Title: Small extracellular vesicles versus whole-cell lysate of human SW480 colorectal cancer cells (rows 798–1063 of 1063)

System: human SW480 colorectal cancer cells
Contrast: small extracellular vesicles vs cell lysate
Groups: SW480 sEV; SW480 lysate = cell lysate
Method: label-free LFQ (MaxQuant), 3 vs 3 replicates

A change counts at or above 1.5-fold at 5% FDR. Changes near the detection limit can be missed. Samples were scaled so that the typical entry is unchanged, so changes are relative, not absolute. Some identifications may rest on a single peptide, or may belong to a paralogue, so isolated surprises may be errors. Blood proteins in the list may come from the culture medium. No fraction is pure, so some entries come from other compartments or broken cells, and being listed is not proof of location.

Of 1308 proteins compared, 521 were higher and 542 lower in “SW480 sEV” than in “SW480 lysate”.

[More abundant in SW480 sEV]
ROCK2 (Rho-associated protein kinase 2) [2.7x, 3/3 agree]
NAPA (Alpha-soluble NSF attachment protein) [2.7x, 3/3 agree]
SEPTIN2 (Septin-2) [2.7x, 3/3 agree]
LDHA (L-lactate dehydrogenase A chain) [2.6x, 3/3 agree]
RAB1A (Ras-related protein Rab-1A) [2.6x, 3/3 agree]
PRDX5 (Peroxiredoxin-5, mitochondrial) [2.6x, 3/3 agree]
C11orf54 (Ester hydrolase C11orf54) [2.6x, 3/3 agree]
CTNNB1 (Catenin beta-1) [2.6x, 3/3 agree]
CSRP1 (Cysteine and glycine-rich protein 1) [2.6x, 3/3 agree]
IST1 (IST1 homolog) [2.6x, 3/3 agree]
PARVA (Alpha-parvin (Parvin, alpha, isoform CRA_c)) [2.6x, 3/3 agree]
KIF5B (Kinesin-1 heavy chain) [2.6x, 3/3 agree]
ANXA2 (Annexin A2) [2.6x, 3/3 agree]
CTTN (Src substrate cortactin) [2.6x, 3/3 agree]
LASP1 (LIM and SH3 domain protein 1) [2.6x, 3/3 agree]
PITPNB (Phosphatidylinositol transfer protein beta isoform) [2.6x, 3/3 agree]
PDZD11 (PDZ domain-containing protein 11) [2.5x, 3/3 agree]
TMOD3 (Tropomodulin-3) [2.5x, 3/3 agree]
PIR (Pirin) [2.5x, 3/3 agree]
PITPNA (Phosphatidylinositol transfer protein alpha isoform) [2.5x, 3/3 agree]
AHNAK (Neuroblast differentiation-associated protein AHNAK) [2.4x, 3/3 agree]
PIN4 (Peptidyl-prolyl cis-trans isomerase NIMA-interacting 4) [2.4x, 2/2 agree]
CRKL (Crk-like protein) [2.4x, 3/3 agree]
RAB14 (Ras-related protein Rab-14) [2.4x, 3/3 agree]
EFHD2 (EF-hand domain-containing protein D2) [2.4x, 3/3 agree]
RAB21 (Ras-related protein Rab-21) [2.4x, 3/3 agree]
ALDOA (Fructose-bisphosphate aldolase A) [2.4x, 3/3 agree]
DBN1 (Drebrin) [2.3x, 3/3 agree]
MIF (Macrophage migration inhibitory factor) [2.3x, 3/3 agree]
PDLIM5 (PDZ and LIM domain protein 5) [2.3x, 3/3 agree]
PPP1CA (Serine/threonine-protein phosphatase PP1-alpha catalytic subunit) [2.3x, 3/3 agree]
YWHAH (14-3-3 protein eta) [2.3x, 3/3 agree]
SYNGR2 (Synaptogyrin-2) [2.3x, 3/3 agree]
SEPTIN7 (Septin-7) [2.3x, 3/3 agree]
MAP2K1 (Dual specificity mitogen-activated protein kinase kinase 1) [2.3x, 3/3 agree]
PDLIM4 (PDZ and LIM domain protein 4) [2.2x, 3/3 agree]
NAPG (Gamma-soluble NSF attachment protein) [2.2x, 3/3 agree]
WARS1 (Tryptophan--tRNA ligase, cytoplasmic) [2.2x, 3/3 agree]
CPNE3 (Copine-3) [2.2x, 3/3 agree]
ARL3 (ADP-ribosylation factor-like protein 3) [2.2x, 3/3 agree]
LIMS4 (LIM and senescent cell antigen-like-containing domain protein) [2.1x, 3/3 agree]
PNP (Purine nucleoside phosphorylase) [2.1x, 3/3 agree]
YWHAB (14-3-3 protein beta/alpha) [2.1x, 3/3 agree]
CHMP1A (Charged multivesicular body protein 1a) [2.1x, 3/3 agree]
GDI2 (Rab GDP dissociation inhibitor beta) [2.1x, 3/3 agree]
RAB2A (Ras-related protein Rab-2A) [2x, 3/3 agree]
PHGDH (D-3-phosphoglycerate dehydrogenase) [2x, 3/3 agree]
PPP2R5C (Serine/threonine-protein phosphatase 2A 56 kDa regulatory subunit gamma isoform) [2x, 3/3 agree]
ANXA3 (Annexin A3) [2x, 3/3 agree]
S100A11 (Protein S100-A11) [2x, 3/3 agree]
AP2M1 (AP-2 complex subunit mu) [2x, 3/3 agree]
DDT (D-dopachrome decarboxylase) [2x, 3/3 agree]
CORO1B (Coronin-1B) [2x, 3/3 agree]
HSPA1B (Heat shock 70 kDa protein 1B) [2x, 3/3 agree]
LGALS3BP (Galectin-3-binding protein) [2x, 3/3 agree]
CMPK1 (UMP-CMP kinase) [1.9x, 3/3 agree]
VIL1 (Villin-1) [1.9x, 3/3 agree]
SERPINE1 (Plasminogen activator inhibitor 1) [1.9x, 3/3 agree]
DSTN (Destrin) [1.9x, 3/3 agree]
SERPINB6 (Serpin B6 (Serpin peptidase inhibitor, clade B (Ovalbumin), member 6, isoform CRA_d)) [1.9x, 3/3 agree]
TAX1BP3 (Tax1-binding protein 3) [1.9x, 3/3 agree]
M6PR (Cation-dependent mannose-6-phosphate receptor) [1.9x, 3/3 agree]
SERPINB1 (Leukocyte elastase inhibitor) [1.9x, 3/3 agree]
SH3BGRL3 (SH3 domain-binding glutamic acid-rich-like protein 3) [1.9x, 3/3 agree]
OXSR1 (Serine/threonine-protein kinase OSR1) [1.9x, 3/3 agree]
FSCN1 (Fascin) [1.9x, 3/3 agree]
PPP1R7 (Protein phosphatase 1 regulatory subunit 7) [1.9x, 3/3 agree]
S100A4 (Protein S100-A4) [1.9x, 3/3 agree]
DYNLRB1 (Dynein light chain roadblock-type 1) [1.8x, 3/3 agree]
UBE2K (Ubiquitin-conjugating enzyme E2 K) [1.8x, 3/3 agree]
SRI (Sorcin) [1.8x, 3/3 agree]
RPS27A (Ubiquitin-ribosomal protein eS31 fusion protein) [1.8x, 3/3 agree]
ATP6V1E1 (V-type proton ATPase subunit E 1) [1.8x, 3/3 agree]
GLOD4 (Glyoxalase domain-containing protein 4) [1.8x, 3/3 agree]
NAMPT (Nicotinamide phosphoribosyltransferase) [1.8x, 3/3 agree]
MDH1 (Malate dehydrogenase, cytoplasmic) [1.8x, 3/3 agree]
TAGLN2 (Transgelin-2) [1.7x, 3/3 agree]
DYNC1H1 (Cytoplasmic dynein 1 heavy chain 1) [1.7x, 3/3 agree]
RBP1 (Retinol-binding protein 1) [1.7x, 3/3 agree]
ANXA11 (Annexin A11) [1.7x, 3/3 agree]
PGK1 (Phosphoglycerate kinase 1) [1.7x, 3/3 agree]
GPI (Glucose-6-phosphate isomerase) [1.7x, 3/3 agree]
EEF1A2 (Elongation factor 1-alpha 2) [1.7x, 3/3 agree]
NPEPPS (Aminopeptidase (EC 3.4.11.-)) [1.7x, 3/3 agree]
CAPN2 (Calpain-2 catalytic subunit) [1.7x, 3/3 agree]
ABHD14B (Putative protein-lysine deacylase ABHD14B) [1.7x, 3/3 agree]
PDXK (Pyridoxal kinase) [1.7x, 3/3 agree]
SOD1 (Superoxide dismutase [Cu-Zn]) [1.7x, 3/3 agree]
CKB (Creatine kinase B-type) [1.7x, 3/3 agree]
GNPDA1 (Glucosamine-6-phosphate deaminase 1) [1.6x, 3/3 agree]
RAB1B (Ras-related protein Rab-1B) [1.6x, 3/3 agree]
VPS4A (Vacuolar protein sorting-associated protein 4A) [1.6x, 3/3 agree]
ACTR1A (Alpha-centractin) [1.6x, 3/3 agree]
GSTO1 (Glutathione S-transferase omega-1) [1.6x, 3/3 agree]
SCRN1 (Secernin-1) [1.6x, 3/3 agree]
PHPT1 (14 kDa phosphohistidine phosphatase) [1.6x, 2/2 agree]
NAXE (NAD(P)H-hydrate epimerase) [1.6x, 3/3 agree]
PSPH (Phosphoserine phosphatase) [1.6x, 3/3 agree]
AP2A2 (AP-2 complex subunit alpha-2) [1.6x, 3/3 agree]
GAPDH (Glyceraldehyde-3-phosphate dehydrogenase) [1.6x, 3/3 agree]
GLO1 (Lactoylglutathione lyase) [1.6x, 3/3 agree]
TRAPPC3 (Trafficking protein particle complex subunit 3) [1.5x, 3/3 agree]
FKBP1A (Peptidyl-prolyl cis-trans isomerase FKBP1A) [1.5x, 3/3 agree]
PAFAH1B2 (Platelet-activating factor acetylhydrolase IB subunit alpha2) [1.5x, 3/3 agree]
PLS3 (Plastin-3) [1.5x, 3/3 agree]
NQO1 (NAD(P)H dehydrogenase [quinone] 1) [1.5x, 3/3 agree]

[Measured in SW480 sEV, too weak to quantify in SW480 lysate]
PKP4 (Plakophilin-4) [3/3 replicates]
CSK (Tyrosine-protein kinase CSK) [3/3 replicates]
TNS4 (Tensin-4) [3/3 replicates]
VBP1 (Prefoldin subunit 3) [3/3 replicates]
FARP2 (FERM, ARHGEF and pleckstrin domain-containing protein 2) [3/3 replicates]
JAK1 (Tyrosine-protein kinase JAK1) [3/3 replicates]
TYK2 (Tyrosine-protein kinase (EC 2.7.10.2)) [3/3 replicates]
RAB6B (Ras-related protein Rab-6B) [3/3 replicates]
PHLDA2 (Pleckstrin homology-like domain family A member 2) [3/3 replicates]
PLD1 (Phospholipase D1) [3/3 replicates]
MAP4K4 (Mitogen-activated protein kinase kinase kinase kinase 4) [3/3 replicates]
MON2 (Protein MON2 homolog) [3/3 replicates]
MYO15B (Unconventional myosin-XVB) [3/3 replicates]
ROR2 (Receptor tyrosine kinase-like orphan receptor 2, isoform CRA_b (Tyrosine-protein kinase transmembrane receptor ROR2)) [3/3 replicates]
MARK3 (MAP/microtubule affinity-regulating kinase 3) [3/3 replicates]
TMC6 (Transmembrane channel-like protein 6) [3/3 replicates]
ATRN (Attractin) [3/3 replicates]

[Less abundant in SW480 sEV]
DDX3X (ATP-dependent RNA helicase DDX3X) [3.1x, 3/3 agree]
PRDX4 (Peroxiredoxin-4) [3.1x, 2/2 agree]
SSR4 (Translocon-associated protein subunit delta) [3.1x, 2/2 agree]
RPS7 (Small ribosomal subunit protein eS7) [3x, 3/3 agree]
HSP90AB1 (Heat shock protein HSP 90-beta) [3x, 3/3 agree]
PSMD14 (26S proteasome non-ATPase regulatory subunit 14) [3x, 3/3 agree]
PRKAR1A (cAMP-dependent protein kinase type I-alpha regulatory subunit) [3x, 3/3 agree]
EIF4A1 (Eukaryotic initiation factor 4A-I) [2.9x, 3/3 agree]
RPS16 (Small ribosomal subunit protein uS9) [2.9x, 3/3 agree]
RPL38 (60S ribosomal protein L38) [2.9x, 2/2 agree]
RPL14 (60S ribosomal protein L14) [2.9x, 3/3 agree]
HSP90AB2P (Putative heat shock protein HSP 90-beta 2) [2.9x, 3/3 agree]
RPS6 (Small ribosomal subunit protein eS6) [2.9x, 3/3 agree]
USP5 (Ubiquitin carboxyl-terminal hydrolase 5) [2.9x, 3/3 agree]
SRP14 (Signal recognition particle 14 kDa protein) [2.9x, 2/2 agree]
PSMA3 (Proteasome subunit alpha type-3) [2.9x, 3/3 agree]
STRAP (Serine-threonine kinase receptor-associated protein) [2.8x, 3/3 agree]
RPS2 (Small ribosomal subunit protein uS5) [2.8x, 3/3 agree]
CCT5 (T-complex protein 1 subunit epsilon) [2.8x, 3/3 agree]
RAD23B (UV excision repair protein RAD23 homolog B) [2.8x, 3/3 agree]
INF2 (Inverted formin-2) [2.8x, 2/2 agree]
RPS9 (Small ribosomal subunit protein uS4) [2.8x, 3/3 agree]
RPS18 (Small ribosomal subunit protein uS13) [2.8x, 3/3 agree]
CCT7 (T-complex protein 1 subunit eta) [2.8x, 3/3 agree]
CCT2 (T-complex protein 1 subunit beta) [2.8x, 3/3 agree]
EIF4G2 (Eukaryotic translation initiation factor 4 gamma 2 (Eukaryotic translation initiation factor 4 gamma, 2, isoform CRA_b)) [2.8x, 3/3 agree]
EIF3M (Eukaryotic translation initiation factor 3 subunit M) [2.7x, 3/3 agree]
TALDO1 (Transaldolase) [2.7x, 3/3 agree]
STIP1 (Stress-induced-phosphoprotein 1) [2.7x, 3/3 agree]
GSPT1 (Eukaryotic peptide chain release factor GTP-binding subunit ERF3A) [2.6x, 3/3 agree]
RPS26 (Small ribosomal subunit protein eS26) [2.6x, 3/3 agree]
PSMC5 (26S proteasome regulatory subunit 8) [2.6x, 3/3 agree]
NAP1L1 (Nucleosome assembly protein 1-like 1) [2.6x, 3/3 agree]
RPL6 (Large ribosomal subunit protein eL6) [2.6x, 3/3 agree]
PSMA1 (Proteasome subunit alpha type-1) [2.6x, 3/3 agree]
PSMD13 (26S proteasome non-ATPase regulatory subunit 13) [2.6x, 3/3 agree]
RTRAF (RNA transcription, translation and transport factor protein) [2.6x, 3/3 agree]
COPA (Coatomer subunit alpha) [2.5x, 3/3 agree]
SND1 (Staphylococcal nuclease domain-containing protein 1) [2.5x, 3/3 agree]
PGRMC1 (Membrane-associated progesterone receptor component 1) [2.5x, 2/2 agree]
PSMC6 (26S proteasome regulatory subunit 10B) [2.5x, 3/3 agree]
TMED10 (Transmembrane emp24 domain-containing protein 10) [2.5x, 2/2 agree]
CCT3 (T-complex protein 1 subunit gamma) [2.5x, 3/3 agree]
SEC24C (Protein transport protein Sec24C) [2.5x, 3/3 agree]
SUGT1 (Protein SGT1 homolog) [2.5x, 2/2 agree]
ACOT7 (Cytosolic acyl coenzyme A thioester hydrolase) [2.5x, 3/3 agree]
CCT4 (T-complex protein 1 subunit delta) [2.5x, 3/3 agree]
PSMB3 (Proteasome subunit beta type-3) [2.5x, 3/3 agree]
COPZ1 (Coatomer subunit zeta-1) [2.5x, 3/3 agree]
CSE1L (Exportin-2) [2.4x, 3/3 agree]
EIF4H (Eukaryotic translation initiation factor 4H) [2.4x, 3/3 agree]
PRMT5 (Protein arginine N-methyltransferase 5) [2.4x, 3/3 agree]
KPNA2 (Importin subunit alpha-1) [2.4x, 3/3 agree]
TCP1 (T-complex protein 1 subunit alpha) [2.4x, 3/3 agree]
RTCB (RNA-splicing ligase RtcB homolog) [2.4x, 3/3 agree]
EIF3K (Eukaryotic translation initiation factor 3 subunit K) [2.4x, 2/2 agree]
RAN (GTP-binding nuclear protein Ran) [2.4x, 3/3 agree]
NUDC (Nuclear migration protein nudC) [2.4x, 3/3 agree]
PSMD8 (26S proteasome non-ATPase regulatory subunit 8) [2.4x, 3/3 agree]
TUBA1A (Tubulin alpha-1A chain) [2.4x, 2/2 agree]
AARS1 (Alanine--tRNA ligase, cytoplasmic) [2.3x, 3/3 agree]
RPL17 (60S ribosomal protein L17) [2.3x, 3/3 agree]
TARS1 (Threonine--tRNA ligase 1, cytoplasmic) [2.3x, 3/3 agree]
PSMD12 (26S proteasome non-ATPase regulatory subunit 12) [2.3x, 2/2 agree]
CCT6A (T-complex protein 1 subunit zeta) [2.3x, 3/3 agree]
OSBP (Oxysterol-binding protein 1) [2.3x, 2/2 agree]
SRM (Spermidine synthase) [2.3x, 2/2 agree]
TUBA1B (Tubulin alpha-1B chain) [2.3x, 3/3 agree]
TUBB8 (Tubulin beta-8 chain) [2.2x, 3/3 agree]
TUBA4A (Tubulin alpha-4A chain) [2.2x, 3/3 agree]
CCT8 (T-complex protein 1 subunit theta) [2.2x, 3/3 agree]
FIS1 (Mitochondrial fission 1 protein) [2.2x, 3/3 agree]
PSMB1 (Proteasome subunit beta type-1) [2.2x, 3/3 agree]
UBA1 (Ubiquitin-like modifier-activating enzyme 1) [2.2x, 3/3 agree]
PSMG1 (Proteasome assembly chaperone 1) [2.2x, 3/3 agree]
RPL10A (Large ribosomal subunit protein uL1) [2.1x, 3/3 agree]
FKBP4 (Peptidyl-prolyl cis-trans isomerase FKBP4) [2.1x, 3/3 agree]
IDE (Insulin-degrading enzyme) [2.1x, 3/3 agree]
QARS1 (Glutamine--tRNA ligase) [2.1x, 3/3 agree]
TGM2 (Protein-glutamine gamma-glutamyltransferase 2) [2.1x, 3/3 agree]
RPS13 (Small ribosomal subunit protein uS15) [2.1x, 3/3 agree]
LAD1 (Ladinin-1 (Lad-1)) [2.1x, 3/3 agree]
YARS1 (Tyrosine--tRNA ligase, cytoplasmic) [2.1x, 3/3 agree]
TUBB4B (Tubulin beta-4B chain) [2.1x, 3/3 agree]
RANBP1 (Ran-specific GTPase-activating protein) [2.1x, 3/3 agree]
PSMA5 (Proteasome subunit alpha type-5) [2x, 3/3 agree]
XPO1 (Exportin-1) [2x, 3/3 agree]
ALDH7A1 (Alpha-aminoadipic semialdehyde dehydrogenase) [2x, 2/2 agree]
CACYBP (Calcyclin-binding protein) [2x, 3/3 agree]
TKFC (Triokinase/FMN cyclase) [2x, 3/3 agree]
EIF3I (Eukaryotic translation initiation factor 3 subunit I) [2x, 3/3 agree]
PSMA6 (Proteasome subunit alpha type (EC 3.4.25.1)) [2x, 3/3 agree]
RARS1 (Arginine--tRNA ligase, cytoplasmic) [1.9x, 3/3 agree]
EEF1A1 (Elongation factor 1-alpha 1) [1.9x, 3/3 agree]
USP14 (Ubiquitin carboxyl-terminal hydrolase 14) [1.9x, 3/3 agree]
MAPRE1 (Microtubule-associated protein RP/EB family member 1) [1.9x, 3/3 agree]
SNX3 (Sorting nexin-3) [1.9x, 2/2 agree]
PSMA7 (Proteasome subunit alpha type-7) [1.9x, 3/3 agree]
IARS1 (Isoleucine--tRNA ligase, cytoplasmic) [1.9x, 3/3 agree]
IPO7 (Importin-7) [1.9x, 3/3 agree]
ST13 (Hsc70-interacting protein) [1.9x, 3/3 agree]
HSPB1 (Heat shock protein beta-1) [1.8x, 3/3 agree]
STMN1 (Stathmin) [1.8x, 3/3 agree]
HSP90AA1 (Heat shock protein HSP 90-alpha) [1.8x, 3/3 agree]
TUBB3 (Tubulin beta-3 chain) [1.8x, 3/3 agree]
PEPD (Xaa-Pro dipeptidase) [1.8x, 2/2 agree]
DYNLL1 (Dynein light chain 1, cytoplasmic) [1.8x, 3/3 agree]
IMPDH2 (Inosine-5'-monophosphate dehydrogenase 2) [1.8x, 3/3 agree]
CAD (CAD protein) [1.8x, 3/3 agree]
EIF2S2 (Eukaryotic translation initiation factor 2 subunit 2) [1.8x, 2/2 agree]
MTHFD1 (C-1-tetrahydrofolate synthase, cytoplasmic) [1.8x, 3/3 agree]
DPP3 (Dipeptidyl peptidase 3 (EC 3.4.14.4) (Dipeptidyl aminopeptidase III) (Dipeptidyl peptidase III)) [1.7x, 3/3 agree]
ATXN10 (Ataxin-10) [1.7x, 2/2 agree]
PLEC (Plectin) [1.7x, 3/3 agree]
EIF2S3 (Eukaryotic translation initiation factor 2 subunit 3) [1.7x, 3/3 agree]
CSNK2A2 (Casein kinase II subunit alpha') [1.7x, 3/3 agree]
VCP (Transitional endoplasmic reticulum ATPase) [1.7x, 3/3 agree]
PSMC2 (26S proteasome regulatory subunit 7) [1.7x, 3/3 agree]
RUVBL1 (RuvB-like 1) [1.7x, 3/3 agree]
PSMA2 (Proteasome subunit alpha type-2) [1.7x, 3/3 agree]
EEF2 (Elongation factor 2) [1.7x, 3/3 agree]
ELOB (Elongin-B) [1.7x, 3/3 agree]
RPS24 (40S ribosomal protein S24) [1.7x, 3/3 agree]
KPNB1 (Importin subunit beta-1) [1.7x, 3/3 agree]
BOLA2 (BolA-like protein 2) [1.6x, 3/3 agree]
MYH9 (Myosin-9) [1.6x, 3/3 agree]
EIF5A (Eukaryotic translation initiation factor 5A-1) [1.6x, 3/3 agree]
TKT (Transketolase) [1.6x, 3/3 agree]
DARS1 (Aspartate--tRNA ligase, cytoplasmic) [1.6x, 3/3 agree]
PAICS (Bifunctional phosphoribosylaminoimidazole carboxylase/phosphoribosylaminoimidazole succinocarboxamide synthetase) [1.6x, 3/3 agree]
HSPA4 (Heat shock 70 kDa protein 4) [1.6x, 3/3 agree]
SMS (Spermine synthase) [1.5x, 3/3 agree]

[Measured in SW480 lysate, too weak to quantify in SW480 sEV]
HMGB3 (High mobility group protein B3) [3/3 replicates]
G3BP2 (Ras GTPase-activating protein-binding protein 2) [3/3 replicates]
TECR (Very-long-chain enoyl-CoA reductase) [3/3 replicates]
CLUH (Clustered mitochondria protein homolog) [3/3 replicates]
CYB5R3 (NADH-cytochrome b5 reductase 3) [3/3 replicates]
LBR (Delta(14)-sterol reductase LBR) [3/3 replicates]
PGAM5 (Serine/threonine-protein phosphatase PGAM5, mitochondrial) [3/3 replicates]
UBXN1 (UBX domain-containing protein 1) [3/3 replicates]
OXCT1 (Succinyl-CoA:3-ketoacid coenzyme A transferase 1, mitochondrial) [3/3 replicates]
ATP5L (ATP synthase subunit g, mitochondrial) [3/3 replicates]
NDUFS3 (NADH dehydrogenase [ubiquinone] iron-sulfur protein 3, mitochondrial) [3/3 replicates]